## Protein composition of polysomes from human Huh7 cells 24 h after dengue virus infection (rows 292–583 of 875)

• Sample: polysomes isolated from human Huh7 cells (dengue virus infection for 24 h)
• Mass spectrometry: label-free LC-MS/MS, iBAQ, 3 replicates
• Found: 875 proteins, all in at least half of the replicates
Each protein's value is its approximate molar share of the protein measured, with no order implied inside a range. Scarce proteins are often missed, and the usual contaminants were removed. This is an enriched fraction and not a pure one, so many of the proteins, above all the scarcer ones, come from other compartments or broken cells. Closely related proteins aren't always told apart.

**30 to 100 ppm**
{"gene": "A1CF", "protein id": "Q9NQ94"}
{"gene": "ACIN1", "protein id": "Q9UKV3"}
{"gene": "ACSL3", "protein id": "O95573"}
{"gene": "ACTR3", "protein id": "P61158"}
{"gene": "ADAR", "protein id": "P55265"}
{"gene": "AK6", "protein id": "Q9Y3D8"}
{"gene": "ALDH18A1", "protein id": "P54886"}
{"gene": "ALDH1A1", "protein id": "P00352"}
{"gene": "ALDOA", "protein id": "P04075"}
{"gene": "APEH/ETFA", "protein id": "P13798"}
{"gene": "ARL6IP4", "protein id": "Q66PJ3"}
{"gene": "ATP1A1", "protein id": "P05023"}
{"gene": "ATP5MF", "protein id": "P56134"}
{"gene": "ATP6V1A", "protein id": "P38606"}
{"gene": "ATXN2L", "protein id": "Q8WWM7"}
{"gene": "B4DLN1", "protein id": "B4DLN1"}
{"gene": "BCAS2", "protein id": "O75934"}
{"gene": "BCLAF1", "protein id": "Q9NYF8"}
{"gene": "BLM/RARS1", "protein id": "P54132"}
{"gene": "BLVRA", "protein id": "P53004"}
{"gene": "CANX", "protein id": "P27824"}
{"gene": "CCT6A", "protein id": "P40227"}
{"gene": "CD2BP2", "protein id": "O95400"}
{"gene": "CD3D", "protein id": "P04234"}
{"gene": "CLCN1", "protein id": "P35523"}
{"gene": "CLIC1", "protein id": "O00299"}
{"gene": "CMAS", "protein id": "Q8NFW8"}
{"gene": "CTCF", "protein id": "P49711"}
{"gene": "CWC15", "protein id": "Q9P013"}
{"gene": "CYB5B", "protein id": "O43169"}
{"gene": "DDX23", "protein id": "Q9BUQ8"}
{"gene": "DDX24", "protein id": "Q9GZR7"}
{"gene": "DDX39B", "protein id": "Q13838"}
{"gene": "DDX3X/DDX3Y", "protein id": "O00571"}
{"gene": "DDX46", "protein id": "Q7L014"}
{"gene": "DDX52", "protein id": "Q9Y2R4"}
{"gene": "DDX54", "protein id": "Q8TDD1"}
{"gene": "DEK", "protein id": "P35659"}
{"gene": "DHCR24", "protein id": "Q15392"}
{"gene": "DHX15", "protein id": "O43143"}
{"gene": "DHX29", "protein id": "Q7Z478"}
{"gene": "DHX30", "protein id": "Q7L2E3"}
{"gene": "DKC1", "protein id": "O60832"}
{"gene": "DNAJC13", "protein id": "O75165"}
{"gene": "DNAJC9", "protein id": "Q8WXX5"}
{"gene": "DPY30", "protein id": "Q9C005"}
{"gene": "EEF1D", "protein id": "P29692"}
{"gene": "EEF1E1", "protein id": "O43324"}
{"gene": "EEF1G", "protein id": "P26641"}
{"gene": "EFTUD2", "protein id": "Q15029"}
{"gene": "EGR2", "protein id": "P11161"}
{"gene": "EIF3B", "protein id": "P55884"}
{"gene": "EIF3D", "protein id": "O15371"}
{"gene": "EIF3F", "protein id": "O00303"}
{"gene": "EIF3G", "protein id": "O75821"}
{"gene": "EIF3I", "protein id": "Q13347"}
{"gene": "EIF4A1", "protein id": "P60842"}
{"gene": "EIF5A/EIF5AL1", "protein id": "P63241"}
{"gene": "ESD", "protein id": "P10768"}
{"gene": "EXOSC10", "protein id": "Q01780"}
{"gene": "EXOSC2", "protein id": "Q13868"}
{"gene": "EXOSC5", "protein id": "Q9NQT4"}
{"gene": "EXOSC7", "protein id": "Q15024"}
{"gene": "EXOSC9", "protein id": "Q06265"}
{"gene": "FADS2", "protein id": "O95864"}
{"gene": "FARSA", "protein id": "Q9Y285"}
{"gene": "FKBP11", "protein id": "Q9NYL4"}
{"gene": "FLNA", "protein id": "P21333"}
{"gene": "FLOT1", "protein id": "O75955"}
{"gene": "FTSJ3", "protein id": "Q8IY81"}
{"gene": "G3BP2", "protein id": "Q9UN86"}
{"gene": "G6PD", "protein id": "P11413"}
{"gene": "GABRA1/DARS1", "protein id": "P14867"}
{"gene": "GARS1", "protein id": "P41250"}
{"gene": "GTPBP4", "protein id": "Q9BZE4"}
{"gene": "H1-10", "protein id": "Q92522"}
{"gene": "H2AC6/H2AC25/H2AC4", "protein id": "Q93077"}
{"gene": "HNRNPA2B1", "protein id": "P22626"}
{"gene": "HNRNPA3", "protein id": "P51991"}
{"gene": "HNRNPK", "protein id": "P61978"}
{"gene": "HS2ST1", "protein id": "Q7LGA3"}
{"gene": "HSP90AB1", "protein id": "P08238"}
{"gene": "HSPB1", "protein id": "P04792"}
{"gene": "HTRA3", "protein id": "P83110"}
{"gene": "IGF2BP2", "protein id": "Q9Y6M1"}
{"gene": "ITGA6/SFPQ", "protein id": "P23229"}
{"gene": "KRT19", "protein id": "P08727"}
{"gene": "LIG3", "protein id": "P49916"}
{"gene": "MAGOH/MAGOHB", "protein id": "P61326"}
{"gene": "MAPK14", "protein id": "Q16539"}
{"gene": "MATR3", "protein id": "P43243"}
{"gene": "MCM7", "protein id": "P33993"}
{"gene": "MMTAG2", "protein id": "Q9BU76"}
{"gene": "MRTO4", "protein id": "Q9UKD2"}
{"gene": "MT-CO2", "protein id": "P00403"}
{"gene": "MYO6", "protein id": "Q9UM54"}
{"gene": "NAP1L1", "protein id": "P55209"}
{"gene": "NAT10", "protein id": "Q9H0A0"}
{"gene": "NIFK", "protein id": "Q9BYG3"}
{"gene": "NIP7", "protein id": "Q9Y221"}
{"gene": "NOLC1", "protein id": "Q14978"}
{"gene": "NUFIP2", "protein id": "Q7Z417"}
{"gene": "PAK1IP1", "protein id": "Q9NWT1"}
{"gene": "PDCD11", "protein id": "Q14690"}
{"gene": "PKM", "protein id": "P14618"}
{"gene": "PLRG1", "protein id": "O43660"}
{"gene": "PNN", "protein id": "Q9H307"}
{"gene": "POLR1G", "protein id": "O15446"}
{"gene": "PRKRA", "protein id": "O75569"}
{"gene": "PRPF40A", "protein id": "O75400"}
{"gene": "PRPF6", "protein id": "O94906"}
{"gene": "PRPF8", "protein id": "Q6P2Q9"}
{"gene": "RAB1B", "protein id": "Q9H0U4"}
{"gene": "RAB6A/RAB6B", "protein id": "P20340"}
{"gene": "RALY", "protein id": "Q9UKM9"}
{"gene": "RBBP4", "protein id": "Q09028"}
{"gene": "RBM28", "protein id": "Q9NW13"}
{"gene": "REEP6/PGAM5", "protein id": "Q96HR9"}
{"gene": "REXO4", "protein id": "Q9GZR2"}
{"gene": "RFC2", "protein id": "P35250"}
{"gene": "RFC4", "protein id": "P35249"}
{"gene": "RTN4", "protein id": "Q9NQC3"}
{"gene": "SF3B3", "protein id": "Q15393"}
{"gene": "SLC25A11", "protein id": "Q02978"}
{"gene": "SLC39A14", "protein id": "Q15043"}
{"gene": "SNRNP200", "protein id": "O75643"}
{"gene": "SNRPC", "protein id": "P09234"}
{"gene": "SNURF", "protein id": "Q9Y675"}
{"gene": "SPCS2", "protein id": "Q15005"}
{"gene": "SQSTM1", "protein id": "Q13501"}
{"gene": "SSR4", "protein id": "P51571"}
{"gene": "STBD1", "protein id": "O95210"}
{"gene": "STRBP", "protein id": "Q96SI9"}
{"gene": "SURF4", "protein id": "O15260"}
{"gene": "TAGLN", "protein id": "Q01995"}
{"gene": "TBL2", "protein id": "Q9Y4P3"}
{"gene": "TCOF1", "protein id": "Q13428"}
{"gene": "TMEM33", "protein id": "P57088"}
{"gene": "TMOD3", "protein id": "Q9NYL9"}
{"gene": "TMX2", "protein id": "Q9Y320"}
{"gene": "TOP2B", "protein id": "Q02880"}
{"gene": "TRA2B", "protein id": "P62995"}
{"gene": "TRIM71", "protein id": "Q2Q1W2"}
{"gene": "TRMT6", "protein id": "Q9UJA5"}
{"gene": "TRMT61A", "protein id": "Q96FX7"}
{"gene": "TTLL4", "protein id": "Q14679"}
{"gene": "UFL1", "protein id": "O94874"}
{"gene": "USP10", "protein id": "Q14694"}
{"gene": "USP39", "protein id": "Q53GS9"}
{"gene": "UTP23", "protein id": "Q9BRU9"}
{"gene": "VDAC2", "protein id": "P45880"}
{"gene": "XRCC6", "protein id": "P12956"}
{"gene": "XRN2", "protein id": "Q9H0D6"}
{"gene": "ZCCHC17", "protein id": "Q9NP64"}
{"gene": "ZCCHC3", "protein id": "Q9NUD5"}
{"gene": "ZFR", "protein id": "Q96KR1"}
{"gene": "ZRANB2", "protein id": "O95218"}

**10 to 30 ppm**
{"symbol": "ACTR2", "accession": "P61160"}
{"symbol": "AKAP17A", "accession": "Q02040"}
{"symbol": "AP2A1/AP2A2", "accession": "O95782"}
{"symbol": "AP3D1", "accession": "O14617"}
{"symbol": "APEX1", "accession": "P27695"}
{"symbol": "ARPC1B", "accession": "O15143"}
{"symbol": "ATAD3B", "accession": "Q5T9A4"}
{"symbol": "ATL3", "accession": "Q6DD88"}
{"symbol": "ATP1B1", "accession": "P05026"}
{"symbol": "BACC1", "accession": "Q8IXM2"}
{"symbol": "BSG", "accession": "P35613"}
{"symbol": "CAAP1", "accession": "Q9H8G2"}
{"symbol": "CCNK", "accession": "O75909"}
{"symbol": "CCT2", "accession": "P78371"}
{"symbol": "CCT4", "accession": "P50991"}
{"symbol": "CCT5", "accession": "P48643"}
{"symbol": "CDK12", "accession": "Q9NYV4"}
{"symbol": "CHMP4B", "accession": "Q9H444"}
{"symbol": "CLTA", "accession": "P09496"}
{"symbol": "CLTC", "accession": "Q00610"}
{"symbol": "COIL", "accession": "P38432"}
{"symbol": "COL18A1", "accession": "P39060"}
{"symbol": "COPG1", "accession": "Q9Y678"}
{"symbol": "CRB1", "accession": "P82279"}
{"symbol": "CSNK2A2", "accession": "P19784"}
{"symbol": "CTNND1", "accession": "O60716"}
{"symbol": "DAP3/DAP", "accession": "P51398"}
{"symbol": "DBN1", "accession": "Q16643"}
{"symbol": "DDX17", "accession": "Q92841"}
{"symbol": "DDX19A", "accession": "Q9NUU7"}
{"symbol": "DDX20", "accession": "Q9UHI6"}
{"symbol": "DDX27", "accession": "Q96GQ7"}
{"symbol": "DDX41", "accession": "Q9UJV9"}
{"symbol": "DDX6", "accession": "P26196"}
{"symbol": "DERL1", "accession": "Q9BUN8"}
{"symbol": "EEF2", "accession": "P13639"}
{"symbol": "EIF2D", "accession": "P41214"}
{"symbol": "EIF2S3/EIF2S3B", "accession": "P41091"}
{"symbol": "EIF3A", "accession": "Q14152"}
{"symbol": "EIF3C/EIF3CL", "accession": "Q99613"}
{"symbol": "EIF3E", "accession": "P60228"}
{"symbol": "EIF3L", "accession": "Q9Y262"}
{"symbol": "EIF4A3", "accession": "P38919"}
{"symbol": "ERP29", "accession": "P30040"}
{"symbol": "ESYT1", "accession": "Q9BSJ8"}
{"symbol": "EXOSC4", "accession": "Q9NPD3"}
{"symbol": "FDFT1", "accession": "P37268"}
{"symbol": "FIP1L1", "accession": "Q6UN15"}
{"symbol": "FUS", "accession": "P35637"}
{"symbol": "GAS2L3", "accession": "Q86XJ1"}
{"symbol": "GGCX", "accession": "P38435"}
{"symbol": "H1-3", "accession": "P16402"}
{"symbol": "H2AZ2/H2AZ1", "accession": "Q71UI9"}
{"symbol": "HSD17B4", "accession": "P51659"}
{"symbol": "HSP90AA1", "accession": "P07900"}
{"symbol": "HSP90B1", "accession": "P14625"}
{"symbol": "KIF23", "accession": "Q02241"}
{"symbol": "KLHL9/LARS1", "accession": "Q9P2J3"}
{"symbol": "KNOP1", "accession": "Q1ED39"}
{"symbol": "KPNA2", "accession": "P52292"}
{"symbol": "LARP4", "accession": "Q71RC2"}
{"symbol": "LBR", "accession": "Q14739"}
{"symbol": "LMAN2", "accession": "Q12907"}
{"symbol": "LSM12", "accession": "Q3MHD2"}
{"symbol": "LUC7L3", "accession": "O95232"}
{"symbol": "MAP1A", "accession": "P78559"}
{"symbol": "MARCKSL1", "accession": "P49006"}
{"symbol": "MCM4", "accession": "P33991"}
{"symbol": "NES", "accession": "P48681"}
{"symbol": "NGDN", "accession": "Q8NEJ9"}
{"symbol": "NIPSNAP1", "accession": "Q9BPW8"}
{"symbol": "NOC3L", "accession": "Q8WTT2"}
{"symbol": "NOP53", "accession": "Q9NZM5"}
{"symbol": "NUP205", "accession": "Q92621"}
{"symbol": "PBXIP1", "accession": "Q96AQ6"}
{"symbol": "PGRMC1", "accession": "O00264"}
{"symbol": "PKHD1", "accession": "P08F94"}
{"symbol": "PKP2", "accession": "Q99959"}
{"symbol": "PPIA", "accession": "P62937"}
{"symbol": "PRRC2A", "accession": "P48634"}
{"symbol": "PSMD1", "accession": "Q99460"}
{"symbol": "PSMD14", "accession": "O00487"}
{"symbol": "PTBP1", "accession": "P26599"}
{"symbol": "RAB2A", "accession": "P61019"}
{"symbol": "RAB7A", "accession": "P51149"}
{"symbol": "RACGAP1", "accession": "Q9H0H5"}
{"symbol": "RAE1", "accession": "P78406"}
{"symbol": "RBBP6", "accession": "Q7Z6E9"}
{"symbol": "RBMS1/LMOD1", "accession": "P29558"}
{"symbol": "RFC1", "accession": "P35251"}
{"symbol": "RFC5", "accession": "P40937"}
{"symbol": "RPS6KA3", "accession": "P51812"}
{"symbol": "RRP12", "accession": "Q5JTH9"}
{"symbol": "RRP15", "accession": "Q9Y3B9"}
{"symbol": "RRP7A", "accession": "Q9Y3A4"}
{"symbol": "RRP8", "accession": "O43159"}
{"symbol": "RUVBL1", "accession": "Q9Y265"}
{"symbol": "SART1", "accession": "O43290"}
{"symbol": "SEC13", "accession": "P55735"}
{"symbol": "SEC22B", "accession": "O75396"}
{"symbol": "SEC61A1", "accession": "P61619"}
{"symbol": "SKIC8", "accession": "Q9GZS3"}
{"symbol": "SLC19A2", "accession": "O60779"}
{"symbol": "SLC30A2", "accession": "Q9BRI3"}
{"symbol": "SLTM", "accession": "Q9NWH9"}
{"symbol": "SNRNP70", "accession": "P08621"}
{"symbol": "SPOUT1", "accession": "Q5T280"}
{"symbol": "SRP72", "accession": "O76094"}
{"symbol": "SRRM1", "accession": "Q8IYB3"}
{"symbol": "SRRM2", "accession": "Q9UQ35"}
{"symbol": "STAU2", "accession": "Q9NUL3"}
{"symbol": "STT3B", "accession": "Q8TCJ2"}
{"symbol": "SYNE1", "accession": "Q8NF91"}
{"symbol": "TFRC", "accession": "P02786"}
{"symbol": "THOC1", "accession": "Q96FV9"}
{"symbol": "THOC2", "accession": "Q8NI27"}
{"symbol": "THOC6", "accession": "Q86W42"}
{"symbol": "THOC7", "accession": "Q6I9Y2"}
{"symbol": "TMEM43", "accession": "Q9BTV4"}
{"symbol": "TSR1", "accession": "Q2NL82"}
{"symbol": "TUBB3", "accession": "Q13509"}
{"symbol": "U2AF1/SPTBN1", "accession": "Q01081"}
{"symbol": "UBE2V1", "accession": "Q13404"}
{"symbol": "UGDH", "accession": "O60701"}
{"symbol": "UGT2B10/ATP5F1C", "accession": "P36537"}
{"symbol": "VAPA", "accession": "Q9P0L0"}
{"symbol": "WDR3", "accession": "Q9UNX4"}
{"symbol": "XPO1", "accession": "O14980"}
{"symbol": "YWHAG", "accession": "P61981"}
{"symbol": "ZC3H18", "accession": "Q86VM9"}
{"symbol": "ZCCHC4", "accession": "Q9H5U6"}
{"symbol": "ZNF326", "accession": "Q5BKZ1"}
{"symbol": "ZNF346", "accession": "Q9UL40"}
{"symbol": "ZNF787", "accession": "Q6DD87"}
{"symbol": "ZW10", "accession": "O43264"}